# Sfxn3 Sideroflexin-3, Mus musculus (entries 1 to 227 of 455)

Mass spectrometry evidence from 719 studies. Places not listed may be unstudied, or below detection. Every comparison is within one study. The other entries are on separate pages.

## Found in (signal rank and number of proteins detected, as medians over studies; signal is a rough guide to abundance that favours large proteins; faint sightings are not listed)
  liver-recruited macrophages — rank 130 of 4600 (1 study)
  frontal cortex — rank 160 of 4200 (3 studies, 150 to 440)
  corpus callosum — rank 200 of 5100 (2 studies, 160 to 240)
  peritoneal macrophages — rank 250 of 6800 (1 study)
  dentate gyrus — rank 190 of 3800 (2 studies, 82 to 300)
  thoracic aorta — rank 320 of 7900 (1 study)
  aortic root — rank 180 of 2400 (1 study)
  primary neurons — rank 270 of 5000 (2 studies, 190 to 350)
  striatum — rank 260 of 4700 (11 studies, middle half 190 to 610)
  medial prefrontal cortex — rank 210 of 2400 (1 study)
  hippocampal neurons — rank 370 of 7300 (2 studies, 310 to 420)
  intestinal smooth muscle — rank 130 of 960 (1 study)
  middle cerebral artery — rank 140 of 1100 (1 study)
  cerebral microvessels — rank 210 of 2300 (1 study)
  caudate putamen — rank 170 of 1500 (1 study)
  mixed forebrain culture — rank 270 of 3300 (1 study)
  hepatoma cells — rank 460 of 8600 (1 study)
  hippocampus — rank 320 of 4100 (47 studies, middle half 240 to 430)
  cerebral cortex — rank 330 of 4400 (16 studies, middle half 270 to 670)
  cecal submucosal edema — rank 230 of 2100 (1 study)
  brain — rank 350 of 4400 (46 studies, middle half 280 to 580)
  stomach — rank 460 of 7700 (3 studies, 240 to 950)
  gastric epithelial cells — rank 350 of 4400 (1 study)
  motor cortex — rank 250 of 2100 (1 study)
  nucleus pulposus — rank 360 of 4300 (1 study)
  superior mesenteric artery — rank 280 of 2400 (1 study)
  dorsal root ganglion — rank 530 of 7900 (3 studies, 350 to 1200)
  cortex — rank 300 of 2500 (5 studies, 210 to 380)
  Purkinje cells — rank 320 of 2600 (1 study)
  paw skin — rank 510 of 6900 (2 studies)
  hippocampal CA pyramidal cell layer — rank 380 of 3800 (1 study)
  hypothalamus — rank 440 of 5000 (8 studies, middle half 370 to 510)
  Y1 cells — rank 370 of 3400 (1 study)
  small mesenteric artery — rank 210 of 1100 (1 study)
  brain endothelial cells — rank 350 of 3100 (7 studies, 310 to 530)
  nucleus accumbens — rank 260 of 1700 (4 studies, 180 to 1200)
  induced regulatory T cells — rank 400 of 3800 (1 study)
  alveolar macrophages — rank 420 of 4000 (1 study)
  forebrain excitatory neurons — rank 450 of 4700 (1 study)
  EpH4 cells — rank 280 of 1800 (1 study)
  trachea — rank 250 of 1300 (1 study)
  ventral mesencephalon — rank 260 of 1500 (1 study)
  lymph node fibroblastic reticular cells — rank 360 of 2800 (1 study)
  medial forebrain bundle — rank 270 of 1500 (1 study)
  sciatic nerve — rank 560 of 6400 (5 studies, 490 to 690)
  reprogrammed hepatocytes — rank 430 of 3800 (1 study)
  olfactory bulb — rank 430 of 3600 (3 studies, 130 to 510)
  back skin dermis — rank 310 of 1900 (1 study)
  astrocytes — rank 610 of 6800 (2 studies, 430 to 790)
  circle of Willis — rank 470 of 4000 (1 study)
  cultured hippocampal neurons — rank 500 of 4400 (1 study)
  naive CD4+ T cells — rank 460 of 3500 (4 studies, 320 to 680)
  thalamus — rank 570 of 5200 (2 studies, 220 to 920)
  brainstem — rank 560 of 5000 (2 studies, 460 to 670)
  glomerular endothelial cells — rank 510 of 4000 (1 study)
  periodontal ligament — rank 180 of 500 (1 study)
  dorsal root ganglion macrophages — rank 350 of 1900 (1 study)
  aorta — rank 430 of 2800 (6 studies, 240 to 490)
  C2C12 myotubes — rank 510 of 3700 (4 studies, 330 to 970)
  ear dermis — rank 390 of 2000 (1 study)
  cortical neurons — rank 630 of 5200 (8 studies, middle half 400 to 830)
  cerebellum — rank 540 of 3600 (11 studies, middle half 330 to 630)
  gonadal white adipocytes — rank 810 of 7600 (1 study)
  glomeruli — rank 920 of 9700 (1 study)
  hippocampal slice culture — rank 390 of 1800 (1 study)
  pulmonary artery smooth muscle cells — rank 440 of 2200 (1 study)
  NCU10K cells — rank 560 of 3600 (1 study)
  peritoneal exudate cells — rank 660 of 4700 (1 study)
  bEnd.3 cells — rank 700 of 5300 (2 studies, 480 to 920)
  mast cells — rank 770 of 6600 (1 study)
  bone marrow-derived dendritic cells (Mus musculus with Murine coronavirus) — rank 480 of 2600 (1 study)
  aortic arch — rank 390 of 1700 (3 studies, 250 to 470)
  intestinal crypt (Paneth cell-enriched) — rank 300 of 1000 (1 study)
  cultured microglia — rank 820 of 7000 (1 study)
  splenic red pulp macrophages — rank 810 of 6400 (1 study)
  B cells — rank 800 of 6000 (3 studies, 360 to 2600)
  lung — rank 760 of 5400 (20 studies, middle half 590 to 1100)
  retina — rank 580 of 3000 (16 studies, middle half 440 to 690)
  spinal cord macrophages — rank 980 of 8400 (1 study)
  prefrontal cortex — rank 800 of 5600 (4 studies, 390 to 1200)
  ventral tegmental area — rank 610 of 3200 (1 study)
  muscle stem cells — rank 830 of 5900 (2 studies, 560 to 1100)
  calvarial osteoblasts — rank 750 of 4800 (1 study)
  type II pneumocytes — rank 440 of 1600 (1 study)
  lung fibroblasts — rank 950 of 7100 (1 study)
  intestinal villus — rank 360 of 1000 (1 study)
  spinal cord stem cell cultures — rank 800 of 4900 (1 study)
  alveolar type 2 cells — rank 700 of 3700 (1 study)
  GT1-7 cells — rank 700 of 3700 (1 study)
  naive CD8+ T cells — rank 790 of 4700 (2 studies, 480 to 1100)
  peritoneal mast cells — rank 800 of 4700 (1 study)
  small intestine epithelium — rank 830 of 4900 (1 study)
  pancreas — rank 1000 of 7400 (2 studies, 1000 to 1100)
  C2C12 cells — rank 950 of 6100 (2 studies, 910 to 980)
  embryonic fibroblasts — rank 880 of 5300 (24 studies, middle half 640 to 1700)
  forepaw — rank 720 of 3500 (1 study)
  tendon — rank 670 of 3000 (2 studies, 490 to 840)
  3T3-L1 adipocytes — rank 670 of 3000 (1 study)
  kidney glomerulus — rank 1200 of 8800 (1 study)
  suprachiasmatic nucleus — rank 490 of 1500 (1 study)
  natural killer cells — rank 850 of 4600 (2 studies, 780 to 930)
  distal colon — rank 980 of 6000 (1 study)
  intestinal crypts — rank 780 of 3800 (2 studies, 600 to 970)
  mesangial cells — rank 750 of 3500 (1 study)
  dentate gyrus granule cell layer — rank 790 of 3700 (1 study)
  macrophages — rank 960 of 5500 (2 studies, 580 to 1300)
  microglia — rank 1000 of 6000 (9 studies, middle half 740 to 1300)
  neural retina — rank 1000 of 6200 (2 studies, 560 to 1500)
  lung endothelial cells — rank 400 of 900 (1 study)
  forebrain — rank 900 of 4700 (2 studies, 730 to 1100)
  spinal cord — rank 760 of 3300 (6 studies, 330 to 1800)
  preosteoclasts — rank 990 of 5600 (1 study)
  large intestine — rank 1200 of 7300 (1 study)
  fibroblasts — rank 1100 of 6400 (2 studies, 900 to 1300)
  NIH-3T3 cells — rank 950 of 4900 (7 studies, 630 to 2600)
  lung neutrophils — rank 840 of 3800 (1 study)
  spleen T cells — rank 790 of 3300 (1 study)
  kidney — rank 980 of 5100 (26 studies, middle half 820 to 1600)
  embryonic cerebral cortex — rank 1100 of 6200 (2 studies, 750 to 1400)
  spleen — rank 1100 of 6300 (12 studies, middle half 830 to 2000)
  MEF cells — rank 1000 of 5100 (1 study)
  subcutaneous white adipose tissue — rank 1100 of 6100 (3 studies, 750 to 1500)
  testis — rank 1000 of 5200 (9 studies, middle half 790 to 1200)
  ovary — rank 1200 of 6900 (2 studies, 940 to 1400)
  cortical neurons (Mus musculus with West Nile virus) — rank 990 of 4800 (1 study)
  AML12 cells — rank 940 of 4100 (3 studies, 670 to 1200)
  cortical cultures (Mus musculus with Human alphaherpesvirus 1) — rank 940 of 4100 (1 study)
  cortical cultures — rank 960 of 4200 (1 study)
  marginal zone B cells — rank 1000 of 4900 (1 study)
  glomerulus — rank 960 of 4200 (5 studies, 920 to 1900)
  splenic marginal zone B cells — rank 1000 of 4900 (1 study)
  bone marrow-derived macrophages — rank 980 of 4300 (12 studies, middle half 740 to 1500)
  cortico-hippocampal neurons — rank 930 of 3800 (1 study)
  liver sinusoidal endothelial cells — rank 1200 of 6500 (1 study)
  CD4+ T cells — rank 1200 of 6100 (9 studies, middle half 680 to 1700)
  proximal colon — rank 1200 of 5900 (1 study)
  sperm — rank 1000 of 4200 (3 studies, 740 to 1400)
  spleen B cells — rank 1200 of 5900 (2 studies, 1000 to 1300)
  inhibitory forebrain neurons — rank 950 of 3800 (1 study)
  activated CD4+ T cells — rank 1100 of 4600 (2 studies, 1000 to 1100)
  γδT17 cells — rank 1200 of 6100 (1 study)
  small cell lung cancer cells — rank 1200 of 5700 (1 study)
  podocytes — rank 1200 of 5500 (2 studies, 970 to 1300)
  granulosa cells — rank 890 of 3200 (1 study)
  cardiac outflow tract — rank 1300 of 6200 (1 study)
  skin fibroblasts — rank 1200 of 5400 (1 study)
  thymus — rank 1400 of 7800 (3 studies, 1200 to 1600)
  J774A.1 cells — rank 1200 of 5900 (1 study)
  tenocytes — rank 1300 of 6200 (1 study)
  hematopoietic stem cells — rank 650 of 1500 (3 studies, 260 to 900)
  preMegE bone marrow progenitors — rank 1100 of 4200 (1 study)
  bone marrow-derived dendritic cells — rank 900 of 2900 (2 studies, 480 to 1300)
  tibialis anterior muscle — rank 910 of 3000 (1 study)
  cortical astrocytes — rank 1400 of 6500 (1 study)
  T cells — rank 1200 of 5100 (4 studies, 340 to 1400)
  hippocampal graft (Homo sapiens with Mus musculus) — rank 1500 of 7600 (1 study)
  iKras PDAC cells — rank 1200 of 5100 (1 study)
  bone marrow-derived macrophages (Mus musculus with Mycobacterium avium) — rank 790 of 2100 (1 study)
  epididymal white adipose tissue — rank 1200 of 4800 (5 studies, 1000 to 3000)
  heart endothelial cells — rank 500 of 820 (1 study)
  skeletal muscle endothelial cells — rank 490 of 810 (1 study)
  adipose tissue — rank 1400 of 6500 (1 study)
  cone photoreceptors — rank 600 of 1100 (1 study)
  prostate — rank 990 of 3100 (2 studies, 950 to 1000)
  kidney tubules — rank 1400 of 6100 (2 studies, 1300 to 1500)
  LM3 cells — rank 1400 of 5800 (1 study)
  activated B cells — rank 1600 of 7800 (2 studies, 970 to 2200)
  IMG microglial cells — rank 1600 of 7700 (2 studies, 1100 to 2100)
  osteoclasts — rank 1100 of 3400 (1 study)
  KPK cells — rank 1100 of 3700 (1 study)
  skin — rank 950 of 2600 (4 studies, 390 to 1300)
  cortical GFP-negative cells — rank 1200 of 3900 (2 studies, 1100 to 1300)
  pancreatic islets — rank 1500 of 5900 (5 studies, 930 to 1600)
  pericytes — rank 1300 of 5000 (1 study)
  back skin — rank 1100 of 3600 (1 study)
  blood basophils — rank 1200 of 3700 (1 study)
  hematopoietic progenitor cells — rank 1600 of 6600 (1 study)
  immortalized bone marrow-derived macrophages — rank 1300 of 4300 (4 studies, 1000 to 2800)
  CD8+ T cells — rank 1600 of 6700 (12 studies, middle half 780 to 2200)
  activated T cells — rank 940 of 2300 (1 study)
  Hoxb8-derived neutrophils — rank 1200 of 3900 (1 study)
  intestinal epithelial cells — rank 1700 of 7300 (1 study)
  liver endothelial cells — rank 1300 of 4100 (1 study)
  colon — rank 1200 of 3400 (11 studies, middle half 1000 to 1500)
  triceps brachii muscle — rank 890 of 2000 (1 study)
  KP-1 cells — rank 1200 of 3600 (1 study)
  Ba/F3 cells — rank 1500 of 5300 (2 studies, 1400 to 1600)
  Hoxb8-derived macrophages — rank 1400 of 5100 (2 studies, 740 to 2100)
  visceral adipose tissue — rank 1600 of 6300 (2 studies, 1300 to 1900)
  subcutaneous adipose tissue — rank 1600 of 6200 (2 studies, 1500 to 1700)
  gonadal adipose tissue — rank 1600 of 6400 (1 study)
  primary myoblasts — rank 1500 of 5000 (2 studies)
  RAW264.7 cells — rank 1400 of 4900 (5 studies, 1200 to 2700)
  Hoxb8 progenitor cells — rank 1400 of 4800 (1 study)
  ileum — rank 1700 of 6100 (1 study)
  bone marrow — rank 1700 of 6200 (3 studies, 1300 to 2900)
  gastrocnemius muscle — rank 1300 of 3800 (4 studies, 1200 to 2000)
  muscle-tendon junction — rank 1300 of 3400 (1 study)
  bone marrow inflammatory monocytes — rank 1800 of 6700 (1 study)
  small intestine — rank 1700 of 6000 (2 studies, 840 to 2500)
  LLC cells — rank 1600 of 5500 (1 study)
  preCFU-E bone marrow progenitors — rank 1500 of 4400 (1 study)
  kidney cortex — rank 930 of 1800 (1 study)
  cornea — rank 740 of 1100 (1 study)
  cardiomyocytes — rank 1600 of 5500 (1 study)
  lung adenocarcinoma cells — rank 1600 of 5500 (1 study)
  cecum — rank 1400 of 4200 (1 study)
  cortical thymic epithelial cells — rank 1200 of 2900 (1 study)
  skeletal muscle — rank 1400 of 3600 (13 studies, middle half 1000 to 1800)
  BV-2 cells — rank 1500 of 4300 (4 studies, 1200 to 3300)
  lung tumor — rank 1600 of 5000 (2 studies, 1200 to 2100)
  cancer-associated fibroblasts — rank 1700 of 5500 (1 study)
  kidney medullary cells — rank 1500 of 4200 (1 study)
  splenic CD4+ T cells — rank 980 of 1700 (1 study)
  immortalized macrophages — rank 1400 of 3400 (2 studies, 420 to 2400)
  colon epithelium (Mus musculus with Citrobacter rodentium) — rank 2000 of 6300 (1 study)
  AML cells — rank 1900 of 5600 (1 study)
  MIN6 cells — rank 1400 of 3000 (1 study)
  colon epithelial cells — rank 1700 of 4700 (5 studies, 1300 to 4100)
  sublingual gland — rank 1600 of 3900 (1 study)
  brown adipose tissue — rank 1800 of 4700 (8 studies, middle half 660 to 2400)
  B16-F10 cells — rank 2300 of 7400 (1 study)
  calvaria — rank 1800 of 4600 (1 study)
  pancreatic ductal adenocarcinoma xenograft (Homo sapiens with Mus musculus) — rank 1400 of 2800 (1 study)
  CLU177 cells — rank 1800 of 4100 (1 study)
  BMA3.1A7 cells — rank 2000 of 5500 (1 study)
  lymph node T cells — rank 2300 of 7000 (1 study)